== Metabolites identified in pooled tissues of the rush Juncus setchuensis ==

Juncus setchuensis is a rush, a grass-like flowering plant of the family Juncaceae. Several of its tissues were pooled and extracted, and the extract was analysed by liquid chromatography with tandem mass spectrometry. Compounds were named by matching their fragment spectra to reference libraries. The result is a reference list of what could be identified, not a measure of how much of each is present.

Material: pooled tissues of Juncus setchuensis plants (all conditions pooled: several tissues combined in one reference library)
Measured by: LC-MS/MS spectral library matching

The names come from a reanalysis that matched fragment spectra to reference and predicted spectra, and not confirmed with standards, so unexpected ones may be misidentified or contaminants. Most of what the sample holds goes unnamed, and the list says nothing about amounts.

3-O-Feruloylquinic acid
4-Oxododecanedioic acid
5'-Deoxy-5'-(methylsulfinyl)adenosine
5'-Methylthioadenosine
Aspartic acid
Azelaic acid
Choline
Citric acid
Cryptochlorogenic acid
Dehydroascorbic acid
Feruloyl malate
FMN
Glutamic acid
Guanosine
Jaranol
Loliolide
N-Acetylphenylalanine
N-Acetyltryptophan
Pantothenic acid
Phenylalanine
Phenylethanolamine
Phosphocholine
Quinic acid
Riboflavin
Sinapic acid
Syringic acid
Tryptophan

Phenylpropanoid metabolism is well represented, with caffeoyl- and feruloyl-quinic acid esters, feruloyl malate, sinapic acid and syringic acid alongside their precursor phenylalanine and the quinic acid backbone. Loliolide, a lactone that forms when carotenoids break down, is common in plants, and the methylated flavonol jaranol points to flavonoid biosynthesis. The list also contains central metabolites such as citric acid, amino acids, choline and phosphocholine, the vitamins riboflavin and pantothenic acid, and the cofactor FMN.